# Homo sapiens MGMT – Methylated-DNA--protein-cysteine methyltransferase [P16455] (entries 1 to 236 of 472)

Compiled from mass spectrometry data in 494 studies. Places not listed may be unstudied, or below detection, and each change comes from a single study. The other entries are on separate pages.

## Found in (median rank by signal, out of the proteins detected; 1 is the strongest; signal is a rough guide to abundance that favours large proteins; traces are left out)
• Flp-In T-REx 293 cells  #76 of 8300 (1 study)
• germinal vesicle oocytes  #650 of 6000 (1 study)
• 2-cell embryo  #770 of 6100 (1 study)
• blastocyst  #880 of 5800 (1 study)
• HCC1937 cells  #750 of 4100 (1 study)
• pancreatic stroma  #890 of 5300 (1 study)
• memory T cells  #1200 of 5500 (1 study)
• MDA-MB-415 cells  #1000 of 4000 (1 study)
• mobilized peripheral blood CD34+ cells  #1500 of 8300 (1 study)
• prostate cancer organoids  #1400 of 7100 (1 study)
• naive T cells  #1200 of 5400 (1 study)
• Huh7 cells (Homo sapiens with Severe acute respiratory syndrome coronavirus 2)  #1100 of 4200 (1 study)
• induced regulatory T cells  #1000 of 3500 (1 study)
• JeKo-1 cells  #1300 of 5500 (1 study)
• oocytes  #780 of 1900 (1 study)
• exocrine pancreas parenchyma  #1400 of 5900 (1 study)
• RS4;11 cells  #1400 of 5800 (1 study)
• CD4+CCR6+ T cells  #1400 of 5000 (1 study)
• COR-L24 cells  #1800 of 8500 (1 study)
• MCF7 and T47D cells  #1700 of 7400 (1 study)
• Huh1 cells  #1500 of 5900 (2 studies, 850 to 2200)
• QBI-293 cells  #1700 of 7000 (1 study)
• KYSE-270 cells  #1900 of 8300 (1 study)
• LOUCY cells  #1200 of 3600 (1 study)
• CCRF-CEM cells  #1200 of 3600 (1 study)
• SKM-1 cells  #1600 of 6000 (1 study)
• Jurkat cells  #1600 of 5900 (18 studies, middle half 1200 to 2000)
• Kasumi-1 cells  #1400 of 4500 (3 studies, 1300 to 1500)
• HK-2 cells (Homo sapiens with Severe acute respiratory syndrome coronavirus 2)  #1400 of 4300 (1 study)
• prostate tumor orthograft (Homo sapiens with Mus musculus)  #1100 of 2700 (1 study)
• CD34+ hematopoietic stem/progenitor cells  #1800 of 7000 (1 study)
• CD3+ T cells  #1200 of 3100 (1 study)
• T-ALL cells  #2000 of 7500 (1 study)
• Caco-2 cells  #1600 of 4900 (6 studies, 630 to 2600)
• leukemic stem/progenitor cells  #2100 of 7800 (1 study)
• VL-17A cells  #1800 of 6100 (1 study)
• PEER cells  #1400 of 3400 (1 study)
• SK-N-BE(2) cells  #1900 of 6600 (2 studies, 1100 to 2700)
• BT40 cells  #1600 of 4600 (1 study)
• MCF-7 cells  #1600 of 4700 (27 studies, middle half 1300 to 2200)
• OVSAHO cells  #1700 of 5000 (1 study)
• jejunal enteroids  #2000 of 6700 (1 study)
• EBC-1 cells  #2100 of 7100 (1 study)
• NIH:OVCAR-3 cells  #1700 of 4900 (1 study)
• IMR-90 cells  #2100 of 7500 (1 study)
• regulatory T cells  #1400 of 3100 (1 study)
• vertebra bone marrow  #1800 of 5400 (1 study)
• hepatocytes  #1500 of 3500 (7 studies, 1100 to 2000)
• OPM-2 cells  #2300 of 8100 (1 study)
• NCI-H929 cells  #2300 of 8500 (1 study)
• cervical squamous cell carcinoma cells  #2000 of 6300 (1 study)
• telencephalic organoids  #2000 of 5900 (1 study)
• MDA-MB-436 cells  #1100 of 1600 (1 study)
• conventional CD4+ T cells  #1400 of 3000 (1 study)
• MOLT-4 cells  #2000 of 5600 (2 studies, 1800 to 2100)
• umbilical cord blood  #1200 of 2200 (1 study)
• primary hepatocytes  #1900 of 4900 (3 studies, 940 to 2200)
• low-grade serous ovarian carcinoma cell lines  #2000 of 5500 (1 study)
• fibroblasts (Homo sapiens with Murine respirovirus)  #2300 of 7300 (1 study)
• Caco-2 cells (Homo sapiens with Severe acute respiratory syndrome coronavirus 2)  #1900 of 5100 (4 studies, 1100 to 2500)
• retinal pigment epithelium  #2300 of 7100 (1 study)
• activated CD4+ T cells  #1600 of 3400 (1 study)
• CD8+ T cells  #1400 of 2600 (1 study)
• tumor  #2200 of 6200 (1 study)
• NCI-H660 cells  #2700 of 9500 (1 study)
• Ewing sarcoma cells  #2400 of 7300 (1 study)
• DU145 cells  #2200 of 6200 (2 studies, 780 to 3600)
• thymus  #1500 of 3100 (1 study)
• pancreatic neuroendocrine neoplasm  #2300 of 7000 (1 study)
• SKOV3-IP1 cells  #2200 of 6300 (1 study)
• liver  #2000 of 4900 (15 studies, middle half 1600 to 2100)
• jejunal mucosa  #2300 of 6400 (1 study)
• amnion  #1300 of 2100 (1 study)
• kidney organoids  #1800 of 3800 (2 studies, 1600 to 1900)
• skull bone marrow  #1900 of 4300 (1 study)
• pancreatic cancer cells  #2400 of 7000 (2 studies, 1900 to 2900)
• KURAMOCHI cells  #2000 of 5100 (1 study)
• skin organoid epidermis  #2400 of 7100 (1 study)
• SK-N-BE(2)-C cells  #2000 of 4700 (1 study)
• lentoid bodies  #2700 of 8700 (1 study)
• granulosa cells  #2000 of 4600 (1 study)
• jejunal enterocytes  #2300 of 6200 (1 study)
• OCI-AML3 cells  #2100 of 5200 (2 studies, 1600 to 2600)
• RD cells  #2600 of 7700 (2 studies, 2500 to 2700)
• HEK293A cells  #1900 of 4400 (1 study)
• C-28/I2 cells  #1800 of 3800 (1 study)
• iPSC-derived midbrain progenitor cells  #2400 of 6700 (1 study)
• embryonic stem cells  #2900 of 9300 (2 studies, 2100 to 3700)
• Ramos cells  #2200 of 5500 (4 studies, 1900 to 2500)
• SK-OV-3 cells  #2000 of 4400 (4 studies, 1200 to 3000)
• OECM-1 cells  #2500 of 6700 (1 study)
• Panc 10.05 cells  #2200 of 5500 (1 study)
• nasal epithelium ALI culture  #2000 of 4300 (1 study)
• MDA-MB-468 cells  #2200 of 5400 (4 studies, 1400 to 4000)
• microglia  #2600 of 7200 (1 study)
• lung  #2900 of 8800 (3 studies, 2700 to 3800)
• HSB-2 cells  #1800 of 3300 (1 study)
• SK-N-SH cells (Homo sapiens with Severe acute respiratory syndrome coronavirus 2)  #2100 of 4600 (1 study)
• nasal mucosa  #2000 of 4000 (1 study)
• CD34+ bone marrow cells  #2000 of 4100 (1 study)
• soleus muscle  #2400 of 5800 (1 study)
• colorectal cancer organoids  #2500 of 6200 (3 studies, 1900 to 4200)
• melanoma  #2700 of 7300 (1 study)
• HaCaT cells  #2700 of 7100 (4 studies, 2500 to 3100)
• NB4 cells  #2500 of 6000 (1 study)
• PANC-1 and stellate cell co-culture  #1500 of 2200 (1 study)
• MD55A3 cells  #2800 of 7700 (1 study)
• intrahepatic cholangiocarcinoma cell lines  #1700 of 2700 (1 study)
• pancreatic ductal adenocarcinoma xenograft (Homo sapiens with Mus musculus)  #1700 of 2800 (1 study)
• dental pulp stem cells  #2100 of 4400 (1 study)
• ovarian tumor  #2800 of 7300 (3 studies, 2100 to 3000)
• pancreatic tumor  #2900 of 8200 (2 studies, 2600 to 3200)
• hepatocyte spheroids  #2000 of 3700 (1 study)
• BxPC-3 cells  #1900 of 3400 (2 studies)
• chronic lymphocytic leukemia cells  #2000 of 3800 (3 studies, 1300 to 2100)
• MIA PaCa-2 cells  #2600 of 6100 (7 studies, 2300 to 3400)
• pericytes (Homo sapiens with Severe acute respiratory syndrome coronavirus 2)  #2600 of 6500 (1 study)
• articular chondrocytes  #2800 of 7200 (1 study)
• RKO cells  #2500 of 5900 (7 studies, 1600 to 4400)
• HT-29 cells  #3100 of 9100 (3 studies, 2100 to 3200)
• fibroblasts  #2600 of 6000 (2 studies, 2300 to 2800)
• T cells  #2100 of 3900 (2 studies, 1200 to 3000)
• Capan-2 cells  #2000 of 3700 (2 studies, 1500 to 2500)
• neutrophils  #2000 of 3800 (2 studies, 1200 to 2800)
• peripheral blood mononuclear cells  #2600 of 6100 (4 studies, 1700 to 3700)
• Caki-2 cells  #1900 of 3300 (1 study)
• HFF-1 cells (Homo sapiens with Monkeypox virus)  #1800 of 3000 (1 study)
• HPAF-II cells  #1700 of 2700 (3 studies, 730 to 2800)
• keratinocytes  #2200 of 4200 (1 study)
• P12-ICHIKAWA cells  #1900 of 3300 (1 study)
• hematopoietic stem cells  #2000 of 3500 (1 study)
• nasal epithelium ALI culture (Homo sapiens with Severe acute respiratory syndrome coronavirus 2)  #2200 of 4300 (1 study)
• TEX cells  #2800 of 6800 (1 study)
• mesangial cells  #2800 of 6800 (1 study)
• HEK293 Flp-In cells  #3100 of 8400 (1 study)
• pericytes (Homo sapiens with Human immunodeficiency virus 1 with Severe acute respiratory syndrome coronavirus 2)  #2700 of 6500 (1 study)
• intestinal organoid monolayers (Homo sapiens with microbial community)  #2700 of 6300 (1 study)
• CD4+ T cells  #2500 of 5200 (4 studies, 260 to 4900)
• pelvis bone marrow  #2500 of 5500 (1 study)
• skin fibroblasts  #2600 of 5700 (3 studies, 2400 to 3400)
• HFFF-TERT fibroblasts  #2900 of 6900 (2 studies, 2800 to 2900)
• glioblastoma stem cells  #2000 of 3400 (1 study)
• NBL-S cells  #2200 of 3900 (1 study)
• esophagus  #2700 of 6000 (1 study)
• induced hepatocytes  #2700 of 5900 (1 study)
• HCCLM3 cells  #2700 of 5800 (1 study)
• LS180 cells  #3700 of 11000 (1 study)
• DLD-1 cells  #2200 of 3800 (5 studies, 1700 to 3800)
• Caki-1 cells  #2100 of 3400 (1 study)
• SiHa cells (Homo sapiens with Human papillomavirus type 16)  #2300 of 3900 (1 study)
• OCI-Ly1 cells  #3200 of 7900 (1 study)
• pancreatic cancer cell lines  #2100 of 3500 (1 study)
• HFFF-TERT fibroblasts (Homo sapiens with Vaccinia virus)  #3000 of 6900 (2 studies, 3000 to 3100)
• LNCaP cells  #2900 of 6600 (3 studies, 1600 to 3000)
• KCNR cells  #3400 of 8700 (1 study)
• colon organoids  #2500 of 4800 (2 studies, 880 to 4200)
• medulloblastoma  #3200 of 7700 (2 studies, 2900 to 3500)
• NB1 cells  #3300 of 8300 (2 studies, 3100 to 3600)
• MAST109 cells  #3400 of 8700 (1 study)
• HFFF2 cells  #3000 of 6700 (1 study)
• HEK293 cells  #2700 of 5500 (8 studies, middle half 2300 to 3100)
• HPAC cells  #2900 of 6100 (1 study)
• ACHN cells  #2200 of 3400 (1 study)
• CD8+ CAR-T cells  #3000 of 6400 (1 study)
• stem cell-derived cerebral organoids  #2800 of 5600 (1 study)
• HaCaT cells (Homo sapiens with Human alphaherpesvirus 1)  #2800 of 5800 (1 study)
• OVCAR-8 cells  #3000 of 6300 (2 studies, 2800 to 3200)
• bronchial epithelial cells  #2800 of 5500 (1 study)
• H9 embryonic stem cells  #2500 of 4600 (1 study)
• GP2d cells  #2900 of 6200 (1 study)
• RCC4 cells  #3000 of 6300 (1 study)
• urinary bladder  #2500 of 4600 (1 study)
• neural progenitor cells  #2900 of 5700 (1 study)
• Panc-1 cells  #2900 of 5900 (5 studies, 1300 to 3100)
• cerebral organoids  #3200 of 6900 (2 studies, 2900 to 3400)
• pericytes  #3100 of 6500 (1 study)
• tonsil  #2700 of 5000 (1 study)
• motor cortex  #2100 of 3000 (1 study)
• aortic valve  #2300 of 3800 (1 study)
• colon mucosa  #2700 of 4900 (1 study)
• Mast97 cells  #3600 of 8700 (1 study)
• CD4+ CAR-T cells  #2700 of 5100 (1 study)
• PL-21 cells  #2900 of 5700 (1 study)
• synovial membrane  #3200 of 7000 (1 study)
• Huh7 cells  #3500 of 8200 (5 studies, 2300 to 5200)
• enteroids  #3100 of 6300 (1 study)
• mesenchymal stem cells  #3300 of 7200 (2 studies, 3100 to 3400)
• hippocampus  #2500 of 4100 (1 study)
• synovial fibroblasts  #3000 of 6000 (1 study)
• colorectal tumor  #3900 of 10000 (1 study)
• MOLT-16 cells  #2300 of 3400 (1 study)
• KG-1a cells  #3000 of 6000 (1 study)
• medulloblastoma tumor  #3600 of 8300 (1 study)
• BeWo b30 cells  #2500 of 4000 (1 study)
• 1321N1 cells  #4100 of 11000 (1 study)
• pancreas  #3100 of 6300 (2 studies, 3000 to 3200)
• bronchial epithelial cells (Homo sapiens with Severe acute respiratory syndrome coronavirus 2)  #2900 of 5400 (1 study)
• epidermis of skin equivalent  #2400 of 3700 (1 study)
• cerebellum  #2500 of 3900 (1 study)
• ML-2 cells  #3000 of 5800 (1 study)
• trophectoderm-like cells  #3700 of 8600 (1 study)
• SEM cells  #3600 of 8100 (1 study)
• AML blasts  #2800 of 5000 (1 study)
• MRC-5 cells  #2400 of 3500 (1 study)
• THP-1 cells  #3100 of 6100 (10 studies, middle half 2600 to 3800)
• bone marrow plasma cells  #2500 of 3900 (1 study)
• BE(2)-C cells  #2400 of 3500 (1 study)
• MV4-11 cells  #3700 of 8400 (2 studies, 3200 to 4200)
• LS174T cells  #2400 of 3500 (1 study)
• HEK293T cells  #3400 of 7100 (7 studies, 2700 to 4700)
• MM.1S cells  #3200 of 6400 (6 studies, 3000 to 4300)
• kidney cortex  #3200 of 6200 (1 study)
• colon  #2800 of 4800 (3 studies, 2600 to 2900)
• AsPC-1 cells  #3000 of 5300 (2 studies, 2200 to 3800)
• THP-1 cells (Homo sapiens with Semliki Forest virus)  #2900 of 4900 (1 study)
• gastric cancer cell lines  #3500 of 7500 (1 study)
• KG-1 cells  #3200 of 6000 (1 study)
• neuroblastoma cells  #2500 of 3800 (1 study)
• Huh7 cells (Homo sapiens with MERS coronavirus)  #3400 of 6900 (1 study)
• NCI-H292 cells  #3200 of 6000 (1 study)
• A431 cells  #3200 of 6200 (2 studies, 2600 to 3800)
• HD-MB03 cells  #2700 of 4300 (2 studies, 2100 to 3300)
• kidney  #2800 of 4500 (1 study)
• H441 cells  #3600 of 7700 (2 studies, 2200 to 5000)
• urothelial cells  #3600 of 7500 (1 study)
• OCI-AML5 cells  #3200 of 5900 (1 study)
• exocrine pancreas  #3100 of 5800 (2 studies, 2900 to 3300)
• RH36 cells  #2700 of 4300 (1 study)
• right atrium  #3000 of 5200 (2 studies, 2900 to 3100)
• SK-N-BE(2) cells (Homo sapiens with Human alphaherpesvirus 3)  #3100 of 5600 (1 study)
• ovarian clear cell carcinoma cells  #3300 of 6100 (1 study)
• bronchial epithelial cells (Homo sapiens with Severe acute respiratory syndrome-related coronavirus)  #3100 of 5400 (1 study)
• cancer cell lines  #3500 of 6900 (2 studies, 2600 to 4400)
• urothelial cells (Homo sapiens with BK polyomavirus)  #3600 of 7500 (1 study)
• PSN1 cells  #4000 of 8900 (1 study)
• head and neck squamous cell carcinoma tumor  #4000 of 9200 (1 study)